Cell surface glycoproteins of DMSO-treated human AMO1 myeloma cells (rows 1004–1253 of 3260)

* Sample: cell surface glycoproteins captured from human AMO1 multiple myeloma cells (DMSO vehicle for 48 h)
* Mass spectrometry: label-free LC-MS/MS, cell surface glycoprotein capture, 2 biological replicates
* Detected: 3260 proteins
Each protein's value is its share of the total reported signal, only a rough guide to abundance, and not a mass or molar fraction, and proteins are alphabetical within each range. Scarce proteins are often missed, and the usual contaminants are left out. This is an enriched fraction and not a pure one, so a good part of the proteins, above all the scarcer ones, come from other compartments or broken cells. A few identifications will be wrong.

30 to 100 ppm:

| gene name | name | usual location |
| --- | --- | --- |
| AASDHPPT | L-aminoadipate-semialdehyde dehydrogenase-phosphopantetheinyl transferase | cytoplasm and cytosol |
| ABCB1 | ATP-dependent translocase ABCB1 | cell membrane and apical cell membrane |
| ABCD3 | ATP-binding cassette sub-family D member 3 | peroxisome |
| ABCF3 | ATP-binding cassette sub-family F member 3 |  |
| ACADM | Medium-chain specific acyl-CoA dehydrogenase, mitochondrial | mitochondrion |
| ACADVL | Very long-chain specific acyl-CoA dehydrogenase, mitochondrial | mitochondrion |
| ACAP1 | Arf-GAP with coiled-coil, ANK repeat and PH domain-containing protein 1 | recycling endosome membrane |
| ACO1 | Cytoplasmic aconitate hydratase | cytoplasm and cytosol |
| ACTR1A | Alpha-centractin | cytoplasm and cytoskeleton |
| ALG9 | Alpha-1,2-mannosyltransferase ALG9 | endoplasmic reticulum |
| AP2A1 | AP-2 complex subunit alpha-1 | cell membrane and membrane |
| APMAP | Adipocyte plasma membrane-associated protein | membrane |
| AQR | RNA helicase aquarius | nucleus and nucleoplasm |
| ARF5 | ADP-ribosylation factor 5 | Golgi and cytoplasm |
| ARHGEF1 | Rho guanine nucleotide exchange factor 1 | cytoplasm and membrane |
| ARID2 | AT-rich interactive domain-containing protein 2 | nucleus |
| ATP5F1D | ATP synthase F(1) complex subunit delta, mitochondrial | mitochondrion |
| ATP5MK | ATP synthase F(0) complex subunit k, mitochondrial | mitochondrion |
| ATXN10 | Ataxin-10 | cytoplasm and perinuclear region |
| BCKDHA | 2-oxoisovalerate dehydrogenase subunit alpha, mitochondrial | mitochondrion |
| BDH1 | D-beta-hydroxybutyrate dehydrogenase, mitochondrial | mitochondrion |
| BTN3A3 | Butyrophilin subfamily 3 member A3 | cell membrane |
| C16orf54 | Transmembrane protein C16orf54 | membrane |
| CAPN2 | Calpain-2 catalytic subunit | cytoplasm and cell membrane |
| CDK5RAP3 | CDK5 regulatory subunit-associated protein 3 | endoplasmic reticulum and cytoplasm |
| CHD2 | Chromodomain-helicase-DNA-binding protein 2 | nucleus |
| CLCC1 | Chloride channel CLIC-like protein 1 | endoplasmic reticulum |
| CLDND1 | Claudin domain-containing protein 1 | cell junction and tight junction |
| CLIC1 | Chloride intracellular channel protein 1 | nucleus and cytoplasm |
| CLUH | Clustered mitochondria protein homolog | cytoplasm and cytoplasmic granule |
| CNP | 2',3'-cyclic-nucleotide 3'-phosphodiesterase | membrane and melanosome |
| COIL | Coilin | nucleus and cajal body |
| COLGALT1 | Procollagen galactosyltransferase 1 | endoplasmic reticulum |
| CPD | Carboxypeptidase D | cell membrane |
| CPSF1 | Cleavage and polyadenylation specificity factor subunit 1 | nucleus and nucleoplasm |
| CPSF7 | Cleavage and polyadenylation specificity factor subunit 7 | nucleus and cytoplasm |
| CTDP1 | RNA polymerase II subunit A C-terminal domain phosphatase | nucleus and cytoplasm |
| CUL1 | Cullin-1 |  |
| CXADR | Coxsackievirus and adenovirus receptor | cell membrane and basolateral cell membrane |
| DDX41 | Probable ATP-dependent RNA helicase DDX41 | nucleus and cytoplasm |
| DDX46 | Probable ATP-dependent RNA helicase DDX46 | nucleus and cajal body |
| DDX51 | ATP-dependent RNA helicase DDX51 | nucleus and nucleolus |
| DERA | Deoxyribose-phosphate aldolase | cytoplasm and cytoplasmic granule |
| DHCR24 | Delta(24)-sterol reductase | endoplasmic reticulum and Golgi |
| DHX30 | ATP-dependent RNA helicase DHX30 | cytoplasm and mitochondrion |
| DNAJC3 | DnaJ homolog subfamily C member 3 | endoplasmic reticulum |
| DNM1L | Dynamin-1-like protein | cytoplasm and cytosol |
| DNMT1 | DNA (cytosine-5)-methyltransferase 1 | nucleus |
| DPYSL2 | Dihydropyrimidinase-related protein 2 | cytoplasm and cytosol |
| DYNC1LI1 | Cytoplasmic dynein 1 light intermediate chain 1 | cytoplasm and chromosome |
| DYNLL1 | Dynein light chain 1, cytoplasmic | cytoplasm and cytoskeleton |
| EARS2 | Nondiscriminating glutamyl-tRNA synthetase EARS2, mitochondrial | mitochondrion |
| ECE1 | Endothelin-converting enzyme 1 | cell membrane |
| EEF1D | Elongation factor 1-delta | nucleus |
| EFNB1 | Ephrin-B1 | cell membrane and membrane raft |
| EIF2B3 | Translation initiation factor eIF2B subunit gamma | cytoplasm and cytosol |
| EIF2B4 | Translation initiation factor eIF2B subunit delta | cytoplasm and cytosol |
| EIF4G2 | Eukaryotic translation initiation factor 4 gamma 2 |  |
| EIF5A/EIF5A2/EIF5AL1 | Eukaryotic translation initiation factor 5A-1 | cytoplasm and nucleus |
| ELOB | Elongin-B | nucleus |
| EMD | Emerin | nucleus |
| EML4 | Echinoderm microtubule-associated protein-like 4 | cytoplasm and cytoskeleton |
| EMP3 | Epithelial membrane protein 3 | membrane |
| EPB41 | Protein 4.1 | cytoplasm and cytoskeleton |
| ERN1 | Serine/threonine-protein kinase/endoribonuclease IRE1 | endoplasmic reticulum |
| ERO1A | ERO1-like protein alpha | endoplasmic reticulum and Golgi |
| ERP29 | Endoplasmic reticulum resident protein 29 | endoplasmic reticulum and melanosome |
| EVI2A | Protein EVI2A | membrane |
| FANCI | Fanconi anemia group I protein | nucleus and cytoplasm |
| FAR1 | Fatty acyl-CoA reductase 1 | peroxisome |
| FBLL1 | RNA 2'-O-methyltransferase FBLL1 | nucleus and nucleolus |
| FTSJ3 | pre-rRNA 2'-O-ribose RNA methyltransferase FTSJ3 | nucleus and nucleolus |
| FUS | RNA-binding protein FUS | nucleus |
| G3BP2 | Ras GTPase-activating protein-binding protein 2 | cytoplasm and stress granule |
| GEMIN4 | Gem-associated protein 4 | cytoplasm and nucleus |
| GMFG | Glia maturation factor gamma |  |
| GNL2 | Nucleolar GTP-binding protein 2 | nucleus and nucleolus |
| GOLM1 | Golgi membrane protein 1 | Golgi |
| GPAA1 | GPI-anchor transamidase component GPAA1 | endoplasmic reticulum |
| GPC6 | Glypican-6 | cell membrane and secreted |
| GYPC | Glycophorin-C | cell membrane |
| HDAC2 | Histone deacetylase 2 | nucleus and cytoplasm |
| HERPUD1 | Homocysteine-responsive endoplasmic reticulum-resident ubiquitin-like domain member 1 protein | endoplasmic reticulum |
| HLTF | Helicase-like transcription factor | cytoplasm and nucleus |
| HNRNPH2 | Heterogeneous nuclear ribonucleoprotein H2 | nucleus and nucleoplasm |
| HSDL1 | Inactive hydroxysteroid dehydrogenase-like protein 1 | mitochondrion |
| HSPA13 | Heat shock 70 kDa protein 13 | microsome and endoplasmic reticulum |
| HSPA1B/HSPA1A | Heat shock 70 kDa protein 1B | cytoplasm and cytoskeleton |
| HVCN1 | Voltage-gated hydrogen channel 1 | cell membrane and apical cell membrane |
| IARS2 | Isoleucine--tRNA ligase, mitochondrial | mitochondrion |
| IFNAR1 | Interferon alpha/beta receptor 1 | cell membrane and late endosome |
| IGF2BP3 | Insulin-like growth factor 2 mRNA-binding protein 3 | nucleus and cytoplasm |
| IKZF1 | DNA-binding protein Ikaros | nucleus and cytoplasm |
| IMP4 | U3 small nucleolar ribonucleoprotein protein IMP4 | nucleus and nucleolus |
| IPO11 | Importin-11 | cytoplasm and nucleus |
| IPO9 | Importin-9 | cytoplasm and nucleus |
| IQGAP1 | Ras GTPase-activating-like protein IQGAP1 | cell membrane and nucleus |
| ITGAV | Integrin alpha-V | cell membrane and cell junction |
| JAK1 | Tyrosine-protein kinase JAK1 | endomembrane system |
| KDELR1 | ER lumen protein-retaining receptor 1 | Golgi and cytoplasmic vesicle |
| KDM2A | Lysine-specific demethylase 2A | nucleus and nucleoplasm |
| KHDRBS1 | KH domain-containing, RNA-binding, signal transduction-associated protein 1 | nucleus and cytoplasm |
| KIF2A | Kinesin-like protein KIF2A | cytoplasm and cytoskeleton |
| KPNA2 | Importin subunit alpha-1 | cytoplasm and nucleus |
| LARP1 | La-related protein 1 | cytoplasm and cytoplasmic granule |
| LARP4 | La-related protein 4 | cytoplasm and stress granule |
| LGMN | Legumain | lysosome |
| LRBA | Lipopolysaccharide-responsive and beige-like anchor protein | cell membrane and endoplasmic reticulum |
| LSR | Lipolysis-stimulated lipoprotein receptor | cell membrane and cell junction |
| MACF1 | Microtubule-actin cross-linking factor 1, isoforms 1/2/3/4/5 | cytoplasm and cytoskeleton |
| MAP1S | Microtubule-associated protein 1S | nucleus and cytoplasm |
| MAP4 | Microtubule-associated protein 4 | cytoplasm and cytoskeleton |
| MAT2A | S-adenosylmethionine synthase isoform type-2 |  |
| MBOAT7 | Membrane-bound acylglycerophosphatidylinositol O-acyltransferase MBOAT7 | endoplasmic reticulum |
| MDN1 | Midasin | nucleus and nucleolus |
| ME2 | NAD-dependent malic enzyme, mitochondrial | mitochondrion |
| MEF2D | Myocyte-specific enhancer factor 2D | nucleus |
| MEPCE | 7SK snRNA methylphosphate capping enzyme | nucleus |
| MLEC | Malectin | endoplasmic reticulum |
| MON2 | Protein MON2 homolog | early endosome membrane |
| MPDU1 | Mannose-P-dolichol utilization defect 1 protein | membrane |
| MRPL11 | Large ribosomal subunit protein uL11m | mitochondrion |
| MRPL3 | Large ribosomal subunit protein uL3m | mitochondrion |
| MRPL37 | Large ribosomal subunit protein mL37 | mitochondrion |
| MRPS27 | Small ribosomal subunit protein mS27 | cytoplasm and mitochondrion |
| MRPS31 | Small ribosomal subunit protein mS31 | mitochondrion |
| MRPS34 | Small ribosomal subunit protein mS34 | mitochondrion |
| MRPS35 | Small ribosomal subunit protein mS35 | mitochondrion |
| MRPS7 | Small ribosomal subunit protein uS7m | mitochondrion |
| MRPS9 | Small ribosomal subunit protein uS9m | mitochondrion |
| MSTO1 | Protein misato homolog 1 | mitochondrion and cytoplasm |
| MT-ATP8 | ATP synthase F(0) complex subunit 8 | mitochondrion |
| MYO1C | Unconventional myosin-Ic | cytoplasm and nucleus |
| NCSTN | Nicastrin | membrane and cytoplasmic vesicle membrane |
| NDC1 | Nucleoporin NDC1 | nucleus and nuclear pore complex |
| NDUFA12 | NADH dehydrogenase [ubiquinone] 1 alpha subcomplex subunit 12 | mitochondrion |
| NDUFA2 | NADH dehydrogenase [ubiquinone] 1 alpha subcomplex subunit 2 | mitochondrion |
| NDUFAB1 | Acyl carrier protein, mitochondrial | mitochondrion |
| NDUFS7 | NADH dehydrogenase [ubiquinone] iron-sulfur protein 7, mitochondrial | mitochondrion |
| NDUFV2 | NADH dehydrogenase [ubiquinone] flavoprotein 2, mitochondrial | mitochondrion |
| NFS1 | Cysteine desulfurase | mitochondrion and cytoplasm |
| NIPBL | Nipped-B-like protein | nucleus and chromosome |
| NOB1 | RNA-binding protein NOB1 | nucleus |
| NOL11 | Nucleolar protein 11 | nucleus and nucleolus |
| NOL9 | Polynucleotide 5'-hydroxyl-kinase NOL9 | nucleus and nucleolus |
| NUDC | Nuclear migration protein nudC | cytoplasm and cytoskeleton |
| NUP188 | Nucleoporin NUP188 | nucleus and nuclear pore complex |
| OS9 | Protein OS-9 | endoplasmic reticulum |
| PAF1 | RNA polymerase II-associated factor 1 homolog | nucleus |
| PDHX | Pyruvate dehydrogenase protein X component, mitochondrial | mitochondrion |
| PDXDC1 | Pyridoxal-dependent decarboxylase domain-containing protein 1 |  |
| PIGS | GPI-anchor transamidase component PIGS | endoplasmic reticulum |
| PIK3R4 | Phosphoinositide 3-kinase regulatory subunit 4 | late endosome and cytoplasmic vesicle |
| PMPCB | Mitochondrial-processing peptidase subunit beta | mitochondrion |
| PNO1 | RNA-binding protein PNO1 | nucleus and nucleolus |
| POLD1 | DNA polymerase delta catalytic subunit | nucleus |
| POLR2H | DNA-directed RNA polymerases I, II, and III subunit RPABC3 | nucleus and nucleolus |
| POLRMT | DNA-directed RNA polymerase, mitochondrial | mitochondrion |
| POM121C | Nuclear envelope pore membrane protein POM 121C | nucleus and nuclear pore complex |
| PPA1 | Inorganic pyrophosphatase | cytoplasm |
| PPP3CA | Protein phosphatase 3 catalytic subunit alpha | cytoplasm and cell membrane |
| PPP4R3A | Serine/threonine-protein phosphatase 4 regulatory subunit 3A | cytoplasm and cytoskeleton |
| PPP6C | Serine/threonine-protein phosphatase 6 catalytic subunit | mitochondrion and cytoplasm |
| PPP6R1 | Serine/threonine-protein phosphatase 6 regulatory subunit 1 | cytoplasm |
| PRDX6 | Peroxiredoxin-6 | cytoplasm and lysosome |
| PRKACA | cAMP-dependent protein kinase catalytic subunit alpha | cytoplasm and cell membrane |
| PRKCSH | Glucosidase 2 subunit beta | endoplasmic reticulum |
| PRMT1 | Protein arginine N-methyltransferase 1 | nucleus and nucleoplasm |
| PRPSAP2 | Phosphoribosyl pyrophosphate synthase-associated protein 2 |  |
| PSMD9 | 26S proteasome non-ATPase regulatory subunit 9 |  |
| PTDSS1 | Phosphatidylserine synthase 1 | endoplasmic reticulum |
| PTPN1 | Tyrosine-protein phosphatase non-receptor type 1 | endoplasmic reticulum |
| PUM3 | Pumilio homolog 3 | nucleus and nucleolus |
| RAB11B/RAB11A | Ras-related protein Rab-11B | recycling endosome membrane and cytoplasmic vesicle |
| RARS2 | Probable arginine--tRNA ligase, mitochondrial | mitochondrion |
| RBBP7 | Histone-binding protein RBBP7 | nucleus |
| RCC2 | Protein RCC2 | nucleus and nucleolus |
| RCN1 | Reticulocalbin-1 | endoplasmic reticulum |
| RDH13 | Retinol dehydrogenase 13 | mitochondrion |
| RFC2 | Replication factor C subunit 2 | nucleus |
| RNH1 | Ribonuclease inhibitor | cytoplasm and nucleus |
| ROBO1 | Roundabout homolog 1 | cell membrane and cell projection |
| RPLP1 | Large ribosomal subunit protein P1 |  |
| RPP30 | Ribonuclease P protein subunit p30 | nucleus and nucleolus |
| RPS6KA3 | Ribosomal protein S6 kinase alpha-3 | nucleus and cytoplasm |
| RTN3 | Reticulon-3 | endoplasmic reticulum and Golgi |
| RTN4 | Reticulon-4 | endoplasmic reticulum and cell membrane |
| S100A6 | Protein S100-A6 | nucleus and cytoplasm |
| SAP18 | Histone deacetylase complex subunit SAP18 | nucleus and cytoplasm |
| SCFD1 | Sec1 family domain-containing protein 1 | cytoplasm and endoplasmic reticulum |
| SCPEP1 | Retinoid-inducible serine carboxypeptidase | secreted |
| SEC23B | Protein transport protein Sec23B | cytoplasmic vesicle and copii-coated vesicle membrane |
| SEC23IP | SEC23-interacting protein | cytoplasmic vesicle and copii-coated vesicle membrane |
| SENP3 | Sentrin-specific protease 3 | nucleus and nucleolus |
| SERPINH1 | Serpin H1 | endoplasmic reticulum |
| SETX | Probable helicase senataxin | nucleus and nucleoplasm |
| SF3A2 | Splicing factor 3A subunit 2 | nucleus |
| SF3B5 | Splicing factor 3B subunit 5 | nucleus |
| SIN3A | Paired amphipathic helix protein Sin3a | nucleus and nucleolus |
| SIRPA/SIRPB1 | Tyrosine-protein phosphatase non-receptor type substrate 1 | membrane |
| SKIC2 | Superkiller complex protein 2 | nucleus and cytoplasm |
| SLC12A7 | Solute carrier family 12 member 7 | cell membrane |
| SLC16A3 | Monocarboxylate transporter 4 | cell membrane and basolateral cell membrane |
| SLC19A2 | Thiamine transporter 1 | cell membrane |
| SLC1A3 | Excitatory amino acid transporter 1 | cell membrane |
| SLC26A6 | Solute carrier family 26 member 6 | cell membrane and apical cell membrane |
| SLC35E1 | Solute carrier family 35 member E1 | membrane |
| SLC35F6 | Solute carrier family 35 member F6 | mitochondrion and lysosome |
| SLC39A14 | Metal cation symporter ZIP14 | cell membrane and apical cell membrane |
| SNRPD3 | Small nuclear ribonucleoprotein Sm D3 | cytoplasm and cytosol |
| SNX2 | Sorting nexin-2 | early endosome membrane and cell projection |
| SORD | Sorbitol dehydrogenase | mitochondrion and cell projection |
| SRRM1 | Serine/arginine repetitive matrix protein 1 | nucleus |
| SRRT | Serrate RNA effector molecule homolog | nucleus and nucleoplasm |
| SRSF4 | Serine/arginine-rich splicing factor 4 | nucleus |
| SRSF9 | Serine/arginine-rich splicing factor 9 | nucleus |
| SSBP1 | Single-stranded DNA-binding protein, mitochondrial | mitochondrion |
| STK10 | Serine/threonine-protein kinase 10 | cell membrane |
| SUMF2 | Inactive C-alpha-formylglycine-generating enzyme 2 | endoplasmic reticulum |
| SUN2 | SUN domain-containing protein 2 | nucleus and endosome membrane |
| TAPBP | Tapasin | endoplasmic reticulum |
| TBK1 | Serine/threonine-protein kinase TBK1 | cytoplasm |
| TBL2 | Transducin beta-like protein 2 |  |
| TBRG4 | FAST kinase domain-containing protein 4 | mitochondrion |
| TCERG1 | Transcription elongation regulator 1 | nucleus |
| TIMMDC1 | Complex I assembly factor TIMMDC1, mitochondrial | mitochondrion |
| TKFC | Triokinase/FMN cyclase |  |
| TMC8 | Transmembrane channel-like protein 8 | endoplasmic reticulum and Golgi |
| TMEM165 | Putative divalent cation/proton antiporter TMEM165 | Golgi |
| TMEM94 | Transmembrane protein 94 | endoplasmic reticulum |
| TMEM97 | Sigma intracellular receptor 2 | rough endoplasmic reticulum membrane and nucleus |
| TNFRSF8 | Tumor necrosis factor receptor superfamily member 8 | cell membrane and cytoplasm |
| TOMM22 | Mitochondrial import receptor subunit TOM22 homolog | mitochondrion |
| TTLL12 | Tubulin--tyrosine ligase-like protein 12 | cytoplasm and midbody |
| TUBA1A/TUBA3E | Tubulin alpha-1A chain | cytoplasm and cytoskeleton |
| TUBB3 | Tubulin beta-3 chain | cytoplasm and cytoskeleton |
| TUBB8 | Tubulin beta-8 chain | cytoplasm and cytoskeleton |
| TXNDC11 | Thioredoxin domain-containing protein 11 | endoplasmic reticulum |
| UBA1 | Ubiquitin-like modifier-activating enzyme 1 | cytoplasm and mitochondrion |
| UQCRQ | Cytochrome b-c1 complex subunit 8 | mitochondrion |
| USP39 | Ubiquitin carboxyl-terminal hydrolase 39 | nucleus |
| UTP18 | U3 small nucleolar RNA-associated protein 18 homolog | nucleus and nucleolus |
| VPS13C | Intermembrane lipid transfer protein VPS13C | mitochondrion and lipid droplet |
| VPS35 | Vacuolar protein sorting-associated protein 35 | cytoplasm and membrane |
| WDR75 | WD repeat-containing protein 75 | nucleus and nucleolus |
| YBX1 | Y-box-binding protein 1 | cytoplasm and nucleus |
| YTHDF2 | YTH domain-containing family protein 2 | cytoplasm and cytosol |
| YWHAZ | 14-3-3 protein zeta/delta | cytoplasm and melanosome |
| YY1 | Transcriptional repressor protein YY1 | nucleus |
| ZBTB38 | Zinc finger and BTB domain-containing protein 38 | nucleus and chromosome |